**CHLRE_10g421600v5 – threonine--tRNA ligase in Chlamydomonas reinhardtii**

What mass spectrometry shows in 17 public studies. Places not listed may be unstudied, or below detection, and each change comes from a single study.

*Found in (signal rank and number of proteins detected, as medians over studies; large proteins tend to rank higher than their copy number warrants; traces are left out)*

- cultured cells: rank 730 of 2400 (14 studies, middle half 640 to 900)

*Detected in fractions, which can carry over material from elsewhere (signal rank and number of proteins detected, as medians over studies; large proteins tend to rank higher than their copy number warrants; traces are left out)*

- cilia: rank 140 of 1100 (1 study)

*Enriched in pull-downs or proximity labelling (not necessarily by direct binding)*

- HA-tagged uS3 pull-down (chloramphenicol) vs wild-type untagged control pull-down — anti-HA pull-downs from Chlamydomonas reinhardtii cells — 9.2× (n=3)
- uL5c-HA pull-down vs untagged control, both after 15 min at 40 °C — anti-HA pull-downs of plastid ribosomes (uL5c-HA) from Chlamydomonas reinhardtii CC-1690 cells vs anti-HA pull-downs from Chlamydomonas reinhardtii CC-1690 cells without HA-tagged protein — 7.5× (n=3)